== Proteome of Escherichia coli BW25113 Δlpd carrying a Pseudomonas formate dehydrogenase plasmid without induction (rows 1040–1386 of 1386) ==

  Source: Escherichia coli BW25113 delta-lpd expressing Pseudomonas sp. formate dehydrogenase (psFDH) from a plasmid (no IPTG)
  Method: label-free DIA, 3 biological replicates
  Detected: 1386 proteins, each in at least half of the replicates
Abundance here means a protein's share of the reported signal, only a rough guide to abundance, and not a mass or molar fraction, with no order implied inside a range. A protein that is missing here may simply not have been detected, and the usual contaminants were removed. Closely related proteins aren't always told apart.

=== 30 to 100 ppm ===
  Bifunctional protein Aas (aas) [ETLYESLLSAMYR2]
  Adenosine deaminase (add) [MIDTTLPLTDIHR3]
  HTH-type transcriptional repressor AllR (allR) [GIAILQYLEK2]
  Class B acid phosphatase (aphA) [IFYGDSDNDITAAR2]
  Amino-acid acetyltransferase (argA) [GFTPVDIDLLPESK2]
  3-dehydroquinate synthase (aroB) [LILPLAIGK2]
  3-dehydroquinate dehydratase (aroD) [TPEAEEIIAR2]
  Phospho-2-dehydro-3-deoxyheptonate aldolase, Trp-sensitive (aroH) [IESLVTPAELALR2]
  ATP synthase subunit a (atpB) [ASENMTPQDYIGHHLNNLQLDLR3]
  FMN-dependent NADH-azoreductase (azoR) [DLAANPIPVLDGELVGALRPSDAPLTPR3]
  NAD-dependent protein deacylase (cobB) [VEDVATPEGFDRDPELVQAFYNAR3]
  Copper-exporting P-type ATPase A (copA) [VQNALQSVPGVTQAR2]
  Blue copper oxidase CueO (cueO) [IQLTIGAGQSTFGGK2]
  Cytochrome bd-I ubiquinol oxidase subunit 2 (cydB) [STMDHYAASNPLNK2]
  Sulfate/thiosulfate import ATP-binding protein CysA (cysA) [ALAVEPQILLLDEPFGALDAQVR3]
  Succinyl-diaminopimelate desuccinylase (dapE) [WINPPFEPTIR2]
  DnaA initiator-associating protein DiaA (diaA) [ALGHAGDVLLAISTR3]
  DNA polymerase III subunit tau (dnaX) [FVDLIEIDAASR2]
  Thiol:disulfide interchange protein DsbC (dsbC) [TVLTNSGVLYITDDGK2]
  Iron uptake system component EfeO (efeO) [GPITALAEDLAQLR2]
  era [FLGAELPYSVTVEIER2]
  Ethanolamine ammonia-lyase heavy chain (eutB) [QVLSEMTVADIR2]
  Ethanolamine utilization protein EutL (eutL) [VIASVNADFAR2]
  2,4-dienoyl-CoA reductase (fadH) [LAAFYAER2]
  Probable formate transporter 1 (focA) [ADNPFDLLLPAAMAK2]
  Dihydrofolate reductase (folA) [NIILSSQPGTDDR2]
  Dihydrofolate reductase FolM (folM) [LLRGHGHAASDIIHFTDYVVER3]
  Ferredoxin--NADP reductase (fpr) [YAADLSYLPLMQELEK2]
  Cell division ATP-binding protein FtsE (ftsE) [NFPIQLSGGEQQR2]
  L-fucose isomerase (fucI) [FLTEGGVPFTMTR2]
  Glycine cleavage system transcriptional repressor (gcvR) [PRPPMPASVWVQVDVADSPHLIER4]
  Protein GlcG (glcG) [VILSQQMASAIIAAGQEEAQK3]
  Glycerol dehydrogenase (gldA) [YLLLPNNPNMVIVDTK2]
  Bifunctional uridylyltransferase/uridylyl-removing enzyme (glnD) [SFLELIALDQPGLLAR2]
  Glutamate-ammonia-ligase adenylyltransferase (glnE) [QVLTLIADFR2]
  Hydroxyacylglutathione hydrolase (gloB) [FPQIVVYGPQETQDK2]
  Glutamate synthase (gltB) [SVGASLSGYIAQTHGDQGLAADPIK3]
  HTH-type transcriptional regulator GntR (gntR) [APDILSNATSR2]
  Autonomous glycyl radical cofactor (grcA) [FNSLTPEQQR2]
  Imidazole glycerol phosphate synthase subunit HisH (hisH) [LFLPGVGTAQAAMDQVR2]
  Histidine biosynthesis bifunctional protein HisIE (hisI) [VGEEGVETALAATVHDR3]
  ATP-dependent RNA helicase HrpA (hrpA) [LLLLNIPSPIK2]
  Small heat shock protein IbpB (ibpB) [NFDLSPLMR2]
  Anti-adapter protein IraP (iraP) [NLIAELLFK2]
  Octaprenyl-diphosphate synthase (ispB) [AIAALQVLPDTPWR2]
  4-diphosphocytidyl-2-C-methyl-D-erythritol kinase (ispE) [GHAAFAEGVGEILTPVDPPEK3]
  4-hydroxy-3-methylbut-2-en-1-yl diphosphate synthase (ispG) [ASDVFLAVESYR2]
  2-dehydro-3-deoxygluconokinase (kdgK) [LPGLYYIETDSTGER2]
  Arabinose 5-phosphate isomerase KdsD (kdsD) [VRPGILAVEALNLMQSR3]
  LexA repressor (lexA) [LLQEEEEGLPLVGR2]
  High-affinity branched-chain amino acid transport ATP-binding protein LivF (livF) [EAVAIVPEGR2]
  Lipopolysaccharide export system protein LptA (lptA) [VTTVLVPSQLQDK2]
  Lipopolysaccharide export system permease protein LptG (lptG) [LSQVDESDLTNPK2]
  Multidrug resistance protein MdtF (mdtF) [VGEENSVTAIIQR2]
  tRNA dimethylallyltransferase (miaA) [IPLLVGGTMLYFK2]
  Probable phospholipid ABC transporter-binding protein MlaB (mlaB) [LYNLPADVLPR2]
  Molybdenum cofactor guanylyltransferase (mobA) [AIEPLLLEYLQAGER2]
  Molybdate-binding periplasmic protein (modA) [NEAPLGIVYGSDAVASK2]
  Putative molybdenum transport ATP-binding protein ModF (modF) [HPTLLILDEPLQGLDPLNR3]
  Protein MpaA (mpaA) [SLLGAPLIWFPAPAASR2]
  G/U mismatch-specific DNA glycosylase (mug) [VIYQAGFTDR2]
  Trifunctional NAD biosynthesis/regulator protein NadR (nadR) [FLGLEFPR2]
  Murein hydrolase activator NlpD (nlpD) [VIETFGASEGGNK2]
  Lipoprotein NlpE (nlpE) [FMVANNAELER2]
  ADP compounds hydrolase NudE (nudE) [EAVMIVPIVDDHLILIR3]
  NADH-quinone oxidoreductase subunit A (nuoA) [NVPFESGIDSVGSAR2]
  NADH-quinone oxidoreductase subunit E (nuoE) [MHENQQPQTEAFELSAAER3]
  NADH-quinone oxidoreductase subunit H (nuoH) [LLGLFQNR2]
  Nucleoside permease NupC (nupC) [GLNEEQGNVVSR2]
  DNA topoisomerase 4 subunit A (parC) [IINIPSAEAAR2]
  Poly(A) polymerase I (pcnB) [LAHVMFGPEIIEVATFR3]
  Peptidase E (pepE) [AWLEHALPLIAEQLQGR3]
  Low-affinity inorganic phosphate transporter 1 (pitA) [GMLTTDVESYDK2]
  Inhibitor of g-type lysozyme (pliG) [YSPELDSHGQYSLPASGK2]
  Probable phosphoribulokinase (prkB) [VPTVDTSNPFAAK2]
  ProP effector (proQ) [IGIFQDLVDR2]
  Phage shock protein B (pspB) [IQALESILDAEHPNWR3]
  Protease 2 (ptrB) [EVIGIAFDDPAYVTWIAYNPEPETAR3]
  N5-carboxyaminoimidazole ribonucleotide synthase (purK) [LHLPTAPWQLLAER3]
  7-cyano-7-deazaguanine synthase (queC) [VLDVTLLNELAVSSLTR3]
  NADPH-dependent 7-cyano-7-deazaguanine reductase (queF) [LYLNSFNQTR2]
  D-ribose pyranase (rbsD) [GTVLNSDISSVISR2]
  dITP/XTP pyrophosphatase (rdgB) [VTALPAIADDSGLAVDVLGGAPGIYSAR3]
  Non-specific ribonucleoside hydrolase RihC (rihC) [KPLGIPAFLAIR3]
  Ribosomal RNA large subunit methyltransferase K/L (rlmL) [LDSEPALIALHSLLGR3]
  Ribosomal RNA large subunit methyltransferase M (rlmM) [EIFGFAR2]
  Rare lipoprotein A (rlpA) [FEPLNATANQDYQR2]
  Ribosomal large subunit pseudouridine synthase B (rluB) [GVQLEDGPAAFK2]
  Ribosome modulation factor (rmf) [SQWLGGWR2]
  50S ribosomal protein L23 (rplW) [SNTIVLK2]
  50S ribosomal protein L32 (rpmF) [SHDALTAVTSLSVDK3]
  RNA polymerase sigma-54 factor (rpoN) [LSQQLAMTPQLQQAIR2]
  Regulator of ribonuclease activity B (rraB) [ANPEQLEEQR2]
  Putative ribosome biogenesis GTPase RsgA (rsgA) [SSLLNALLGLQK2]
  Ribosomal RNA small subunit methyltransferase A (rsmA) [GQAMVEIGPGLAALTEPVGER3]
  Ribosomal RNA small subunit methyltransferase C (rsmC) [ILFAGDLQDDLPAR2]
  Ribosomal RNA small subunit methyltransferase I (rsmI) [LQEGQNIALVSDAGTPLINDPGYHLVR3]
  Peptide transport periplasmic protein SapA (sapA) [QPVGTGPYQLSEYR2]
  Protein-export membrane protein SecG (secG) [TEQTQPAAPAKPTSDIPN2]
  Bifunctional (p)ppGpp synthase/hydrolase SpoT (spoT) [SDLFPDEIYVFTPEGR2]
  FeS cluster assembly protein SufD (sufD) [DALALTLDSVR2]
  5'/3'-nucleotidase SurE (surE) [ILNINVPDLPLDQIK2]
  PFL-like enzyme TdcE (tdcE) [AGTPFAPGANPMHGR3]
  Thiamine-monophosphate kinase (thiL) [IDLALLPFSDALSR2]
  Trk system potassium uptake protein TrkA (trkA) [LIEYPGALQVVNFAEGK2]
  tRNA pseudouridine synthase D (truD) [FGIGGSNLQGAQR2]
  Thioredoxin-2 (trxC) [NFAPIFEDVAQER2]
  tRNA threonylcarbamoyladenosine biosynthesis protein TsaB (tsaB) [ILPMVQDILTTSGTSLTDINALAYGR3]
  Putative glycosyltransferase WbbK (wbbK) [WVLASDFPFTR2]
  Lipopolysaccharide biosynthesis protein WzzE (wzzE) [LIAETAPDANNLLR2]
  Exodeoxyribonuclease 7 large subunit (xseA) [IPVVSAVGHETDVTIADFVADLR3]
  Uncharacterized protein YahJ (yahJ) [MLPELQPYTQER2]
  Uncharacterized ABC transporter ATP-binding protein YbbA (ybbA) [ALLEQLGLGK2]
  Methionine aminotransferase (ybdL) [VDWQEFAALLSER2]
  Probable phosphatase YcdX (ycdX) [LLNFLESR2]
  Uncharacterized lipoprotein YceB (yceB) [DIGLPGVADAHIVLTNLTSQIGR3]
  Putative oxidoreductase YceM (yceM) [TQLATAASLR2]
  Uncharacterized protein YcgM (ycgM) [IVPLIAYMSK2]
  Lipopolysaccharide regulatory protein (yciM) [AEDMFNQLTDETDFR2]
  Protein YciN (yciN) [EHEDTLAGIEATGVTQR2]
  Uncharacterized HTH-type transcriptional regulator YciT (yciT) [AFIGIDGWQPETGFTGR2]
  Uncharacterized protein YciW (yciW) [ETLAPFLSWLDPAR2]
  Uncharacterized sulfatase YdeN (ydeN) [PNIIVLTMDDLGYGQLPFDKGSFDPK3]
  Esterase YdiI (ydiI) [VVGLEINANHVR3]
  Uncharacterized protein YdiJ (ydiJ) [IIEINPEEGWVR2]
  Uncharacterized protein YeaK (yeaK) [LIALLSQEGADFR2]
  Uncharacterized protein YeaO (yeaO) [NTTQNHALVLADWLR3]
  Inner membrane protein YebE (yebE) [VLIEQAIEQPLDPQR2]
  Uncharacterized protein YebT (yebT) [TFELVPGDGEPR2]
  Uncharacterized protein YebV (yebV) [IGAFEIDDGELHGESPGDR3]
  Isochorismatase family protein YecD (yecD) [ASGQPVFLVR2]
  UPF0033 protein YedF (yedF) [NHGYTVLDIQQDGPTIR3]
  Uncharacterized protein YehS (yehS) [TDDILAILTEQQFR2]
  Uncharacterized HTH-type transcriptional regulator YeiE (yeiE) [ALALLEQAVEIEQLFR2]
  UPF0352 protein YejL (yejL) [QAIANSFAR2]
  Phosphodiesterase YfcE (yfcE) [NALPEGYAPAK2]
  Glutathione S-transferase YfcF (yfcF) [FAPPTWER2]
  Uncharacterized protein YffS (yffS) [LITLLPNWIDK2]
  Laccase domain protein YfiH (yfiH) [LANVGVEQIFGGDR2]
  Uncharacterized protein YggN (yggN) [DDVIVSPQTVQVK2]
  Inorganic triphosphatase (ygiF) [LANQLVSQTGLR2]
  Uncharacterized protein YgiM (ygiM) [LTNIDNTWNQR2]
  Uncharacterized HTH-type transcriptional regulator YhaJ (yhaJ) [ALTLEALR2]
  Protein YhjJ (yhjJ) [ETPAPVPTLSPLR2]
  Protein YhjK (yhjK) [VALDDFGMGYAGLR2]
  Uncharacterized protein YjaG (yjaG) [ILDLIWETLTVK2]
  Uncharacterized protein YjeI (yjeI) [QSNWLSGQHGEEGGSMR2]
  RutC family protein YjgH (yjgH) [EDGTPEPDFQQQVR2]
  Uncharacterized transcriptional regulator YjhU (yjhU) [ILGISLAQLR2]
  UPF0053 inner membrane protein YoaE (yoaE) [GEISWVDANLGVDEIR2]
  NADPH-dependent ferric-chelate reductase (yqjH) [IVLGGEALDGFTSR2]
  Uncharacterized protein YqjK (yqjK) [AQLLSQIQQQR2]
  Uncharacterized protein YrbA (yrbA) [QQTVYGPLMEYIADNR2]

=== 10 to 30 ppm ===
  Glutamate-pyruvate aminotransferase AlaA (alaA) [GIVIINPNNPTGAVYSK2]
  Protein AmpE (ampE) [LAQFSLAR2]
  Phospho-2-dehydro-3-deoxyheptonate aldolase, Tyr-sensitive (aroF) [FVGINQAGQVALLQTQGNPDGHVILR3]
  Protein AsmA (asmA) [MSLTAQGASQPLVR2]
  Biotin synthase (bioB) [LMEVEQVLESAR2]
  Cation transport regulator ChaB (chaB) [EAFNSAWDQYK2]
  N,N'-diacetylchitobiose-specific phosphotransferase enzyme IIB component (chbB) [VDGLGVLK2]
  tRNA (cmo5U34)-methyltransferase (cmoA) [IIAIDNSPAMIER2]
  tRNA (mo5U34)-methyltransferase (cmoB) [IADVSVTTTEEQR2]
  Dephospho-CoA kinase (coaE) [EHVEQILAAQATR2]
  Sensor protein CpxA (cpxA) [LDSMINDLLVMSR2]
  Stationary phase-inducible protein CsiE (csiE) [SLFAIGIDNTLPEEFAR2]
  ATP-binding/permease protein CydC (cydC) [LLEDAGLNSWLGEGGR2]
  ATP-binding/permease protein CydD (cydD) [TLAGPLNFTLPAGQR2]
  Siroheme synthase (cysG) [GEVVLVGAGPGDAGLLTLK2]
  Anaerobic C4-dicarboxylate transporter DcuA (dcuA) [LEEGLVELR2]
  Probable D,D-dipeptide-binding periplasmic protein DdpA (ddpA) [GDIDIADALPVDQLNALK2]
  HTH-type transcriptional regulator DicA (dicA) [LFEELLK2]
  Replicative DNA helicase (dnaB) [NTPSAANISAYADIVR2]
  Diguanylate cyclase DosC (dosC) [IGIPVEIVEMGFR2]
  Thiol:disulfide interchange protein DsbG (dsbG) [ENTLQQAVGLPDQK2]
  D-tyrosyl-tRNA(Tyr) deacylase (dtd) [MIALIQR2]
  tRNA-dihydrouridine synthase A (dusA) [EIFGSSDTDADPVAVVR2]
  Endo-type membrane-bound lytic murein transglycosylase A (emtA) [INDLDADEFLEHVAR3]
  Isochorismate synthase EntC (entC) [LFAGAGIVPASSPLGEWR2]
  Enterobactin synthase component F (entF) [PSLLITTDDQLPR2]
  Probable L,D-transpeptidase ErfK/SrfK (erfK) [SGSQLTIPQQLILPDTVR2]
  Iron-sulfur cluster insertion protein ErpA (erpA) [FIVTNPNAK2]
  Positive transcription regulator EvgA (evgA) [SLMDLYTFAQR2]
  Phenylacetaldehyde dehydrogenase (feaB) [FADLVEQHSEELAQLETLEQGK3]
  Ferrienterobactin-binding periplasmic protein (fepB) [LPAGLNASQSQGK2]
  Catecholate siderophore receptor Fiu (fiu) [LLLTAALFR2]
  FKBP-type 16 kDa peptidyl-prolyl cis-trans isomerase (fkpB) [TTFSLEPDAAFGVPSPDLIQYFSR3]
  Bifunctional protein FolC (folC) [ASGLEVSENAIR2]
  Dihydropteroate synthase (folP) [LLLDPGFGFGK2]
  Cell division protein FtsX (ftsX) [LDFQGTESLNTLR2]
  UDP-galactopyranose mutase (glf) [VPENLEEQAISLVGEDLYQALIK3]
  Lactoylglutathione lyase (gloA) [GGTTVIAFVEDPDGYK2]
  Fructose-1,6-bisphosphatase 1 class 2 (glpX) [GDAVDIAVDPIEGTR2]
  Probable phosphoglycerate mutase GpmB (gpmB) [IPEGESMQELSDR2]
  Glutaredoxin-1 (grxA) [DDFQYQYVDIR2]
  Helicase IV (helD) [QVESSPLNPAQAR2]
  Protoporphyrinogen IX dehydrogenase [menaquinone] (hemG) [ELGIQADVANVHR3]
  Oxygen-independent coproporphyrinogen-III oxidase (hemN) [EIELDVLDHLR3]
  Imidazole glycerol phosphate synthase subunit HisF (hisF) [ISINSPALADPTLITR2]
  DNA polymerase III subunit delta' (holB) [ELLITDLLLR2]
  Hydrogenase 3 maturation protease (hycI) [LLIVDATDMGLNPGEIR2]
  Isoaspartyl dipeptidase (iadA) [NVPLFEQALEFAR2]
  2-C-methyl-D-erythritol 2,4-cyclodiphosphate synthase (ispF) [GYTLGNVDVTIIAQAPK2]
  4-hydroxy-3-methylbut-2-enyl diphosphate reductase (ispH) [LQQLGGGEAIPLEGR2]
  3-deoxy-D-manno-octulosonate 8-phosphate phosphatase KdsC (kdsC) [LIAFSDLLEK2]
  Alpha-ketoglutarate permease (kgtP) [AEMFPAQVR2]
  Murein tetrapeptide carboxypeptidase (ldcA) [LLADIDWQALVAR2]
  3-isopropylmalate dehydratase large subunit (leuC) [LFDAHVVYEAENETPLLYIDR3]
  Lipoyl synthase (lipA) [ALDILTATPPDVFNHNLENVPR3]
  Apolipoprotein N-acyltransferase (lnt) [EVLTTNVTPTTGLTPYAR2]
  Lipoate-protein ligase A (lplA) [TPDLPNFAETFAR2]
  Lipopolysaccharide export system permease protein LptF (lptF) [FEGTALLR2]
  Lipid-A-disaccharide synthase (lpxB) [ATDLVLAFLPFEK2]
  Diaminopimelate decarboxylase (lysA) [PLLPEVLFDNGQAR2]
  Lysine-specific permease (lysP) [TTEAPGLR2]
  Lysine--tRNA ligase, heat inducible (lysU) [GANEAIDFNDELR2]
  Macrolide export protein MacA (macA) [NVLTIPLSALGDPVGDNR2]
  Maltose operon periplasmic protein (malM) [GVGNSIPDIPDPVAR2]
  Transcriptional regulator MntR (mntR) [LATMGLIEMIPWR2]
  Transcriptional repressor MprA (mprA) [HEDFPYQEILLTR2]
  Protein MraZ (mraZ) [LLIAPVLR2]
  UDP-N-acetylmuramoyl-tripeptide--D-alanyl-D-alanine ligase (murF) [LAFGELAAWVR2]
  Quinolinate synthase A (nadA) [MLDFAATLR2]
  N-acetyl-D-glucosamine kinase (nagK) [IALGVFDSGR2]
  Beta-hexosaminidase (nagZ) [LPAAQSFAALSGMEEGGK2]
  Endonuclease 4 (nfo) [AAPLTTQTIDEFK2]
  Oxygen-insensitive NADPH nitroreductase (nfsA) [LPASILVHENSYQPLDK3]
  Nickel-responsive regulator (nikR) [VTITLDDDLLETLDSLSQR3]
  HTH-type transcriptional repressor NsrR (nsrR) [ALIYMASLPEGR2]
  NADH-quinone oxidoreductase subunit L (nuoL) [DPLNSMMNIPAVLSR2]
  Pyridoxine kinase (pdxK) [ILAEWLTALR2]
  Phosphatidylglycerophosphatase C (pgpC) [LQTLQADFVR2]
  1-acyl-sn-glycerol-3-phosphate acyltransferase (plsC) [ISIWMFPEGTR2]
  Glycine betaine-binding periplasmic protein (proX) [LFAIMQLPVADINAQNAIMHDGK3]
  7-carboxy-7-deazaguanine synthase (queE) [EVSLFSILAK2]
  Ribokinase (rbsK) [TIVALNPAPAR2]
  dTDP-4-dehydrorhamnose 3,5-epimerase (rfbC) [LFTLDELIR2]
  dTDP-4-amino-4,6-dideoxygalactose transaminase (rffA) [LALWQNYYDALAPLAK2]
  Riboflavin biosynthesis protein RibF (ribF) [ALLQGLQEEGR2]
  Ribosome maturation factor RimM (rimM) [LVPFLDGQVIK2]
  Dual-specificity RNA methyltransferase RlmN (rlmN) [INLLDLNR2]
  Ribonuclease I (rna) [LSEVMPGAGGR2]
  Ribonuclease G (rng) [TAELLVNVTPSETR2]
  Ribonuclease P protein component (rnpA) [LLTPSQFTFVFQQPQR2]
  HTH-type transcriptional regulator RpiR (rpiR) [TGAIVDFFSPGALK2]
  Regulator of sigma-E protease RseP (rseP) [AVDGIETPDWDAVR2]
  Ribosomal RNA small subunit methyltransferase G (rsmG) [LQVPALDGER2]
  Regulator of RpoS (rssB) [LPELGALLK2]
  Transcriptional regulatory protein RstA (rstA) [TTPPAVLLAR2]
  Exodeoxyribonuclease I (sbcB) [WDLLDVMR2]
  Sulfate-binding protein (sbp) [YLYSPEGQEIAAK2]
  Phosphohistidine phosphatase SixA (sixA) [VLVSPFLR2]
  Serine/threonine transporter SstT (sstT) [ESGVYAFFTR2]
  Translocation and assembly module TamB (tamB) [FQTPVGPWSLTR2]
  tRNA sulfurtransferase (thiI) [FVAINFEPVVGEILEK2]
  Thymidylate synthase (thyA) [FEDFEIEGYDPHPGIK2]
  2-octaprenylphenol hydroxylase (ubiI) [QAMGLNDLPEWLR2]
  Uridine kinase (udk) [QYADIIVPR2]
  sn-glycerol-3-phosphate import ATP-binding protein UgpC (ugpC) [DPAVFLFDEPLSNLDAK2]
  Glycerophosphoryl diester phosphodiesterase (ugpQ) [DGEIFLLHDDNLER2]
  Transcriptional regulatory protein UhpA (uhpA) [SGFAQLLGLEPDLQVVAEFGSGR3]
  Uracil-DNA glycosylase (ung) [QGVLLLNTVLTVR2]
  ABC transporter ATP-binding protein uup (uup) [LMLGQLQADSGR2]
  UvrABC system protein C (uvrC) [TLLADSLSELAGR2]
  D-mannonate oxidoreductase (uxuB) [VAVLGLAQAR2]
  3-deoxy-D-manno-octulosonic acid transferase (waaA) [EVSSLLTDADYR2]
  Inner membrane protein YagU (yagU) [ITHEPDPEIPLGSNR2]
  UPF0345 protein YaiE (yaiE) [SIGFSSSSTGR2]
  Uncharacterized protein YbdF (ybdF) [IFMLSSELR2]
  Endoribonuclease YbeY (ybeY) [VVDTAESHSLNLTYR3]
  Uncharacterized protein YbhP (ybhP) [VQAGLDEIFTR2]
  Uncharacterized protein YbjT (ybjT) [HDLLADDTALR3]
  Ribosomal protein S12 methylthiotransferase accessory factor YcaO (ycaO) [DAALEDSIAR2]
  Putative Lon protease homolog (ycbZ) [LQFALEQLLHTR3]
  Uncharacterized protein YcgB (ycgB) [SWTDASSIVDYLIFAR2]
  Protein YcgL (ycgL) [GFGQPQLAMILPLDGR2]
  L-Ala-D/L-Glu epimerase (ycjG) [VVVVELEEEGIK2]
  Uncharacterized protein YcjX (ycjX) [LSDGAPLTVYPGEVPAR2]
  Uncharacterized ABC transporter ATP-binding protein YdcT (ydcT) [VLLLDEPLGALDLK2]
  Protein YecM (yecM) [ALALLSDEGLSLPGISVK2]
  Uncharacterized protease YegQ (yegQ) [AIDDAAAGKPFDTSLLETLEGLAHR4]
  Lipid kinase YegS (yegS) [IFTGDEILPALVSTLK2]
  Inner membrane protein YejM (yejM) [LLHVSTPASEYSQGQDLFNPQR3]
  Uncharacterized Nudix hydrolase YfcD (yfcD) [ALALWMK2]
  Bactoprenol glucosyl transferase homolog from prophage CPS-53 (yfdH) [IEENVGDFR2]
  UPF0441 protein YgiB (ygiB) [LMGGGAGFAQQPLFSSK2]
  Uncharacterized protein YhcM (yhcM) [LVVSAEVPLYEIYQGDR2]
  Uncharacterized ABC transporter ATP-binding protein YhiH (yhiH) [SSLLSLISGAR2]
  Sugar phosphatase YidA (yidA) [LIAIDMDGTLLLPDHTISPAVK3]
  Uncharacterized protein YidQ (yidQ) [ASATMIGDDETNWGTK2]
  Flavin mononucleotide phosphatase YigB (yigB) [ISALTFDLDDTLYDNRPVILR3]
  Uncharacterized protein YigP (yigP) [YVAEAITEEWR2]
  UPF0381 protein YiiS (yiiS) [ELAAATSSADEGASVAYK2]
  Uncharacterized N-acetyltransferase YjgM (yjgM) [LTLQDNPAIAR2]
  Uncharacterized GTP-binding protein YjiA (yjiA) [SNELEDALLDLLDNLDK2]
  Uncharacterized protein YmgD (ymgD) [DPQMLLITAIDDTMR2]
  Uncharacterized protein YmjA (ymjA) [TPLAHYFQLLLTR3]
  N-acyltransferase YncA (yncA) [IAWFEAR2]
  Acetyltransferase YpeA (ypeA) [QEDFEEVITLWER2]
  Esterase YpfH (ypfH) [SMQFALDHLR3]
  Probable acetyl-CoA acetyltransferase (yqeF) [TGVPAYAVDEVILGQVLTAGAGQNPAR3]
  Putative membrane protein IgaA homolog (yrfF) [SYALQPVPSTQASIR2]
  Uncharacterized protein YtfB (ytfB) [VWHAPDNFR3]

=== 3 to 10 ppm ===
  Valine--pyruvate aminotransferase (avtA) [TELLTLLAGMLR2]
  Colicin I receptor (cirA) [DAPASISVITQEDLQR2]
  Transcriptional regulatory protein CusR (cusR) [EFTLLEFFLR2]
  D-serine/D-alanine/glycine transporter (cycA) [VVADDQAPAEQSLR2]
  Enterobactin synthase component E (entE) [WPEEFAR2]
  Flagellar protein FliS (fliS) [ESLLSPSLIQDPV2]
  Galactitol permease IIC component (gatC) [VIKPIMDGLTPIAK3]
  Phosphoglycolate phosphatase (gph) [YFSVVIGGDDVQNK2]
  Glutathione import ATP-binding protein GsiA (gsiA) [DIQFIFQDPYASLDPR2]
  Histidine transport ATP-binding protein HisP (hisP) [YPVHLSGGQQQR2]
  Flavohemoprotein (hmp) [AYGVLANVFINR2]
  Lipid A biosynthesis lauroyl acyltransferase (htrB) [SSVFVPLFAVEQAATTTGTWMLAR3]
  3-isopropylmalate dehydratase small subunit (leuD) [FTIDAFR2]
  High-affinity branched-chain amino acid transport ATP-binding protein LivG (livG) [DQHLEGLPGQQIAR2]
  4-alpha-glucanotransferase (malQ) [VAVTPVPNVMVYTSGK2]
  Septum site-determining protein MinC (minC) [PAPTPQAPAQNTTPVTK2]
  Homocysteine S-methyltransferase (mmuM) [TTPADIAALK2]
  Penicillin-binding protein 1A (mrcA) [GLTLASMLNDVPISR2]
  UDP-N-acetylmuramate--L-alanine ligase (murC) [NLVMLFQPHR3]
  DNA mismatch repair protein MutL (mutL) [QLLQTPAPMQK2]
  Putative N-acetylmannosamine-6-phosphate 2-epimerase (nanE) [IEGVANLQATR2]
  Na(+)/H(+) antiporter NhaB (nhaB) [EVLQQFDDQSR2]
  Transcriptional repressor PaaX (paaX) [GETSVGELPAPGSLYFQR2]
  2-methylcitrate dehydratase (prpD) [VPGTQFQLDPVQAAFNIGAMIR3]
  Ribose import ATP-binding protein RbsA (rbsA) [ALSGAALNVYPGR2]
  23S rRNA (guanosine-2'-O-)-methyltransferase RlmB (rlmB) [SDGAVHQGIIAR2]
  Glucose-1-phosphate thymidylyltransferase 2 (rmlA2) [TEGATVFGYQVMDPER2]
  Starvation-sensing protein RspA (rspA) [IEDIWQFFYK2]
  Holliday junction ATP-dependent DNA helicase RuvB (ruvB) [IDLPPFTLIGATTR2]
  Regulatory protein SoxS (soxS) [TTERPIFDIAMDLGYVSQQTFSR3]
  Spermidine N(1)-acetyltransferase (speG) [YVHQLDNNASVMR2]
  Protein TolQ (tolQ) [LELNYDNFMEEFTAILHR3]
  Cytoplasmic trehalase (treF) [MDPLDILIR2]
  Ubiquinone biosynthesis O-methyltransferase (ubiG) [FIKPAELLGWVDQTSLK3]
  Hydrolase YafV (yafV) [IDAELSMAALR2]
  Uncharacterized protein YaiL (yaiL) [LTLQEQLLK2]
  Uncharacterized amino-acid ABC transporter ATP-binding protein YecC (yecC) [TVLENIIEGPVIVK2]
  UPF0053 protein YegH (yegH) [LVVTDGDDAEDLLGVVHVIDLLQQSLR3]
  Putative osmoprotectant uptake system ATP-binding protein YehX (yehX) [ALAADPQVLLMDEPFGALDPVTR3]
  Probable deferrochelatase/peroxidase YfeX (yfeX) [FPDAHLGAVVAFGNNTWR3]
  Uncharacterized protein YhfK (yhfK) [LILSEDPQPTPLAWQR2]
  Uncharacterized oxidoreductase YjhC (yjhC) [TPLWLASLIR2]

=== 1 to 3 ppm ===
  Arabinose 5-phosphate isomerase GutQ (gutQ) [ELDLIIPR2]
  4-hydroxythreonine-4-phosphate dehydrogenase (pdxA) [GVNITLGLPFIR2]
  Thiazole synthase (thiG) [WLLPDPIETLK2]